== Samtor (S-adenosylmethionine sensor upstream of mTORC1), Mus musculus ==

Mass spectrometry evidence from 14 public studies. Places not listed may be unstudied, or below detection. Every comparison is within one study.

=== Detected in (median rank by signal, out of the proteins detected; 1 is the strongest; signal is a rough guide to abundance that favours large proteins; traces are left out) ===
- NIH-3T3 cells — no. 2700 of 6800 (1 study)
- B cells — no. 3800 of 7500 (1 study)
- ML-1 cells — no. 4200 of 7000 (1 study)
- kidney — no. 4200 of 6800 (1 study)
- spinal cord stem cell cultures — no. 4500 of 7700 (1 study)
- IMG microglial cells — no. 4700 of 7700 (2 studies, 4100 to 5300)
- bone marrow-derived macrophages — no. 4800 of 7800 (1 study)
- C2C12 cells — no. 4600 of 7200 (1 study)
- spinal cord macrophages — no. 5700 of 8400 (1 study)

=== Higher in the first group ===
- primary B cells from mouse lymph nodes; activated vs naive: quantified only in Activated control (n=3)
- B cells purified from lymph nodes of adult C57BL/6 mice; anti-IgM (40 h) vs naive: quantified only in IgM (n=3)
- B cells purified from lymph nodes of adult C57BL/6 mice; anti-IgM + anti-CD40 (40 h) vs naive: quantified only in IgM + CD40 (n=3)
- B cells purified from lymph nodes of adult C57BL/6 mice; anti-IgM + anti-CD40 + IL-4 (40 h) vs naive: quantified only in IgM + CD40 + IL-4 (n=3)
- B cells purified from lymph nodes of adult C57BL/6 mice; anti-IgM + IL-4 (40 h) vs naive: quantified only in IgM + IL-4 (n=3)
- membrane fraction of bone marrow cells from INR leukemic mice co-cultured with bone marrow endothelial cells; Compound 27 Elovl1 inhibitor (7 days) vs vehicle: 3.1× (n=3)
- MutuDC dendritic cell line from mouse; CpG vs mock: 4.5× (n=3)

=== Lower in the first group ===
- splenic CD23+ B cells from mice, purified and stimulated in vitro; TLR9 ligand added vs none, in wild-type B cells stimulated with anti-IgM and anti-CD40: 1.7× (n=4)
- splenic CD23+ B cells from mice, purified and stimulated in vitro; TLR9 ligand added vs none, in Rock1 knockout B cells stimulated with anti-IgM and anti-CD40: 1.9× (n=4)
- mouse embryonic stem cells (E14TG2a) differentiated towards epiblast-like cells; 72 h of epiblast-like cell induction vs untreated: quantified only in 0 min (n=4)